# Lumican (LUM), Homo sapiens [P51884] (entries 1 to 206 of 620)

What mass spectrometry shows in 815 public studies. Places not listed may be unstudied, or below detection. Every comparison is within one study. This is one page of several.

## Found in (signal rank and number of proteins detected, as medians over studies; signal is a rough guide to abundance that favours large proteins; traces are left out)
- outer foreskin  no. 2 of 600 (1 study)
- amnion  no. 6 of 2100 (1 study)
- synovial membrane  no. 15 of 7000 (1 study)
- outer annulus fibrosus  no. 7 of 1500 (1 study)
- inner annulus fibrosus  no. 7 of 970 (1 study)
- pancreatic tumor  no. 17 of 5100 (4 studies, 13 to 37)
- amniotic fluid cells  no. 10 of 1800 (3 studies, 7 to 1300)
- cartilage  no. 6 of 620 (1 study)
- nucleus pulposus  no. 6 of 450 (2 studies, 2 to 10)
- inner foreskin  no. 7 of 580 (1 study)
- dermis  no. 12 of 1800 (2 studies, 7 to 18)
- thoracic aorta  no. 26 of 6800 (1 study)
- NP/inner annulus fibrosus  no. 10 of 990 (1 study)
- peripheral nerve  no. 7 of 450 (1 study)
- breast  no. 16 of 2300 (6 studies, 8 to 22)
- pancreatic tumor stroma  no. 16 of 1900 (1 study)
- bile duct  no. 20 of 2800 (2 studies, 13 to 26)
- subcutaneous adipose tissue  no. 22 of 3100 (4 studies, 8 to 47)
- skin  no. 18 of 1900 (16 studies, middle half 10 to 43)
- mammary gland  no. 14 of 950 (1 study)
- sural nerve  no. 14 of 920 (1 study)
- breast tumor  no. 26 of 3100 (8 studies, middle half 16 to 87)
- visceral adipose tissue  no. 23 of 2300 (3 studies, 11 to 28)
- uterosacral ligament  no. 15 of 870 (1 study)
- ovary  no. 30 of 3600 (2 studies, 16 to 45)
- lentoid bodies  no. 49 of 8700 (1 study)
- breast lobules  no. 16 of 900 (1 study)
- pancreatic stroma  no. 24 of 2000 (1 study)
- arterial media  no. 14 of 670 (1 study)
- trigeminal ganglion  no. 27 of 2300 (1 study)
- articular cartilage  no. 15 of 630 (3 studies, 13 to 25)
- colon submucosa/wall  no. 37 of 3000 (1 study)
- nasal mucosa  no. 38 of 2400 (2 studies, 24 to 52)
- aortic valve  no. 48 of 3800 (1 study)
- paraganglioma  no. 46 of 3500 (1 study)
- lymph node  no. 37 of 2000 (1 study)
- thyroid gland  no. 52 of 4000 (3 studies, 47 to 76)
- carotid artery  no. 30 of 1200 (2 studies, 21 to 39)
- liver metastasis  no. 75 of 7000 (1 study)
- mature scar  no. 34 of 1400 (1 study)
- intervertebral disc  no. 25 of 750 (2 studies, 15 to 35)
- lung  no. 52 of 3100 (11 studies, middle half 32 to 130)
- abdominal aorta  no. 24 of 600 (1 study)
- placental villi  no. 57 of 3200 (1 study)
- muscle-tendon tissue  no. 57 of 3000 (1 study)
- lymph node perfusate  no. 41 of 1500 (1 study)
- adrenal gland  no. 85 of 6300 (3 studies, 25 to 660)
- mitral valve  no. 47 of 1900 (2 studies, 9 to 85)
- pancreatic neuroendocrine neoplasm  no. 98 of 7000 (1 study)
- olfactory mucosa  no. 68 of 3300 (1 study)
- infrarenal aorta  no. 58 of 2300 (1 study)
- placental villi (Homo sapiens with Zika virus)  no. 73 of 3200 (1 study)
- intestine  no. 63 of 2400 (2 studies, 60 to 66)
- carotid atherosclerotic plaque  no. 72 of 3000 (2 studies, 6 to 140)
- appendix  no. 61 of 2000 (1 study)
- sonicate fluid  no. 60 of 1900 (2 studies, 49 to 70)
- coronary artery  no. 41 of 880 (1 study)
- annulus fibrosus  no. 14 of 100 (1 study)
- femoral artery  no. 85 of 3600 (1 study)
- oral squamous cell carcinoma  no. 95 of 4600 (1 study)
- prostate  no. 74 of 2500 (5 studies, 53 to 600)
- tooth dentine  no. 16 of 120 (1 study)
- fibroblastic foci  no. 66 of 2000 (2 studies, 32 to 100)
- palmar fascia  no. 19 of 160 (1 study)
- peritoneum  no. 27 of 320 (1 study)
- gingiva  no. 57 of 1400 (1 study)
- tumor  no. 120 of 6200 (1 study)
- pleura  no. 120 of 5500 (1 study)
- dental pulp  no. 46 of 870 (1 study)
- craniopharyngioma  no. 96 of 3600 (1 study)
- articular cartilage superficial zone  no. 18 of 120 (1 study)
- vestibular schwannoma  no. 39 of 530 (1 study)
- head and neck squamous cell carcinoma tumor  no. 160 of 9200 (1 study)
- articular cartilage middle zone  no. 18 of 110 (1 study)
- metastatic pancreatic ductal adenocarcinoma tumor  no. 140 of 7000 (1 study)
- colon mucosa  no. 110 of 3700 (4 studies, 41 to 150)
- left atrium  no. 130 of 5300 (1 study)
- anus  no. 90 of 2600 (1 study)
- jejunal mucosa  no. 150 of 6400 (1 study)
- melanoma tumor  no. 100 of 2700 (1 study)
- right atrial appendage  no. 120 of 3900 (1 study)
- pancreatic tumor epithelium  no. 110 of 3200 (1 study)
- articular cartilage deep zone  no. 20 of 99 (1 study)
- lung tumor  no. 140 of 4700 (5 studies, 120 to 440)
- temporal artery  no. 130 of 4200 (1 study)
- interventricular septum  no. 150 of 5400 (1 study)
- lymph  no. 33 of 250 (1 study)
- alveolar type 2 epithelial cells  no. 110 of 2600 (1 study)
- umbilical artery  no. 48 of 500 (1 study)
- surgical drain fluid  no. 90 of 1700 (1 study)
- skin dermal-epidermal junction  no. 70 of 920 (1 study)
- ovarian tumor  no. 200 of 7300 (3 studies, 120 to 350)
- jaw bone  no. 33 of 190 (1 study)
- oral squamous cell carcinoma tissue  no. 100 of 1700 (1 study)
- gastric tumor stroma  no. 96 of 1500 (1 study)
- choroid plexus organoids  no. 200 of 6300 (1 study)
- ovarian carcinoma  no. 170 of 4400 (1 study)
- colon  no. 150 of 3500 (10 studies, middle half 61 to 330)
- epidermis of skin equivalent  no. 160 of 3700 (1 study)
- urinary bladder  no. 150 of 3100 (2 studies, 22 to 270)
- intervertebral disc (Homo sapiens with Mycobacterium tuberculosis)  no. 98 of 1400 (1 study)
- kidney tubulointerstitium  no. 220 of 6800 (1 study)
- blood  no. 85 of 950 (1 study)
- exocrine pancreas parenchyma  no. 140 of 2500 (1 study)
- medulloblastoma  no. 240 of 7700 (2 studies, 220 to 260)
- chorionic villi  no. 96 of 1100 (2 studies, 86 to 100)
- aqueous humor  no. 78 of 740 (6 studies, 33 to 100)
- melanoma  no. 230 of 6100 (2 studies, 190 to 260)
- lung alveoli  no. 120 of 1700 (1 study)
- skull  no. 200 of 4200 (2 studies, 80 to 320)
- medulloblastoma tumor  no. 280 of 8300 (1 study)
- exocrine pancreas  no. 260 of 6700 (1 study)
- lung adenocarcinoma  no. 220 of 4800 (2 studies, 68 to 370)
- left ventricle  no. 220 of 5000 (5 studies, 130 to 380)
- left atrial appendage  no. 150 of 2200 (1 study)
- drain fluid  no. 120 of 1500 (1 study)
- skull bone marrow  no. 220 of 4300 (1 study)
- right atrium  no. 240 of 5200 (2 studies, 170 to 320)
- midbrain organoids  no. 270 of 6300 (1 study)
- adrenal medulla  no. 170 of 2400 (1 study)
- exhaled breath condensate (Homo sapiens with Mycobacterium tuberculosis)  no. 53 of 240 (1 study)
- dermal interstitial fluid  no. 120 of 1300 (1 study)
- pancreatic β-like cell spheroids  no. 170 of 2400 (1 study)
- thyroid  no. 160 of 1900 (3 studies, 16 to 250)
- mural thrombus  no. 160 of 1700 (1 study)
- lung fibroblasts on scaffold  no. 78 of 390 (1 study)
- kidney  no. 210 of 2700 (10 studies, middle half 94 to 420)
- wound fluid  no. 110 of 750 (1 study)
- meningioma  no. 130 of 1100 (3 studies, 58 to 320)
- iris  no. 210 of 2800 (1 study)
- chorionic villus  no. 100 of 680 (1 study)
- seminal vesicle  no. 170 of 1800 (1 study)
- tonsil  no. 250 of 3600 (2 studies, 240 to 260)
- colorectal tumor  no. 270 of 4000 (5 studies, 100 to 420)
- intracranial artery  no. 88 of 420 (1 study)
- kidney cortex  no. 240 of 3100 (3 studies, 160 to 260)
- decidua  no. 190 of 1900 (1 study)
- iPSC-derived skeletal muscle cells  no. 150 of 1200 (1 study)
- synovial fluid  no. 78 of 310 (3 studies, 53 to 120)
- IVF culture medium  no. 42 of 88 (1 study)
- bronchoalveolar lavage fluid  no. 200 of 1800 (5 studies, 89 to 830)
- left ventricle myocardium  no. 240 of 2700 (3 studies, 72 to 420)
- soleus muscle  no. 320 of 4700 (2 studies, 260 to 380)
- tumor interstitial fluid  no. 180 of 1400 (2 studies, 160 to 180)
- transplanted colon organoids  no. 330 of 4700 (1 study)
- heart left ventricle  no. 270 of 3100 (5 studies, 190 to 460)
- right ventricle myocardium  no. 250 of 2600 (1 study)
- vertebral bone  no. 93 of 360 (1 study)
- skeletal muscle  no. 230 of 2100 (17 studies, middle half 180 to 430)
- seroma fluid  no. 73 of 210 (1 study)
- cerebrospinal fluid  no. 140 of 720 (33 studies, middle half 120 to 160)
- follicular fluid  no. 120 of 590 (2 studies, 100 to 140)
- pancreatic islets  no. 430 of 6900 (1 study)
- gingival crevicular fluid (Homo sapiens with microbial community)  no. 260 of 2500 (1 study)
- Burkitt lymphoma tumor  no. 380 of 4900 (1 study)
- myocardium  no. 300 of 2800 (1 study)
- iPSC-derived cardioids  no. 380 of 4600 (1 study)
- bronchoalveolar lavage fluid (Homo sapiens with Severe acute respiratory syndrome coronavirus 2)  no. 150 of 720 (1 study)
- distal colon  no. 230 of 1600 (1 study)
- cord blood plasma  no. 71 of 150 (1 study)
- exhaled breath condensate  no. 96 of 270 (1 study)
- dentin  no. 63 of 120 (1 study)
- vitreous humor  no. 140 of 600 (4 studies, 53 to 180)
- blood serum  no. 100 of 310 (36 studies, middle half 96 to 130)
- blood plasma  no. 110 of 320 (72 studies, middle half 88 to 120)
- terminal ileum  no. 230 of 1500 (1 study)
- occipital artery  no. 390 of 4200 (1 study)
- proximal colon  no. 240 of 1600 (1 study)
- metastatic tumor  no. 280 of 2100 (1 study)
- duodenum  no. 230 of 1300 (2 studies, 170 to 300)
- blood plasma (Homo sapiens with Severe acute respiratory syndrome coronavirus 2)  no. 110 of 290 (1 study)
- ileum  no. 400 of 3500 (1 study)
- meninges  no. 360 of 2800 (2 studies, 13 to 700)
- gastric tumor tissue immune cells  no. 280 of 1600 (1 study)
- epithelium overlying fibroblastic foci  no. 350 of 2500 (1 study)
- kidney perfusate  no. 130 of 310 (1 study)
- pancreas  no. 440 of 3600 (6 studies, 200 to 2100)
- kidney tubules  no. 540 of 5000 (1 study)
- heart  no. 410 of 2800 (5 studies, 120 to 470)
- skeletal muscle fibers  no. 370 of 2300 (6 studies, 220 to 1400)
- Merkel cell carcinoma xenograft tumor (Homo sapiens with Mus musculus)  no. 830 of 11000 (1 study)
- spleen  no. 470 of 3200 (1 study)
- ascending colon  no. 400 of 2300 (1 study)
- placenta  no. 330 of 1600 (3 studies, 16 to 360)
- uterine fluid  no. 410 of 2400 (1 study)
- esophagus  no. 500 of 3400 (5 studies, 120 to 1200)
- endometrium  no. 540 of 4000 (1 study)
- teratoma  no. 520 of 3400 (1 study)
- kidney stone  no. 180 of 400 (1 study)
- cardiac organoids  no. 650 of 5200 (2 studies, 380 to 920)
- gingival fibroblasts (Homo sapiens with Human alphaherpesvirus 1)  no. 650 of 5200 (1 study)
- bile  no. 410 of 2000 (2 studies, 380 to 430)
- rectal cancer  no. 590 of 4000 (1 study)
- epiretinal membrane  no. 320 of 1200 (1 study)
- glomerulus  no. 410 of 1800 (3 studies, 250 to 1100)
- articular chondrocytes  no. 820 of 7200 (1 study)
- cartilage chondrocytes  no. 560 of 3100 (1 study)
- gingival crevicular fluid  no. 300 of 880 (1 study)
- urine  no. 290 of 810 (14 studies, middle half 170 to 360)
- nasal secretions  no. 380 of 1400 (1 study)
- colorectal adenoma  no. 750 of 5200 (2 studies, 700 to 810)
- pheochromocytoma cells  no. 630 of 3600 (1 study)
- glomeruli  no. 660 of 3800 (2 studies, 590 to 740)
- epidermis  no. 550 of 2600 (1 study)
- liver  no. 750 of 4700 (20 studies, middle half 390 to 1100)
- vertebra  no. 840 of 5700 (1 study)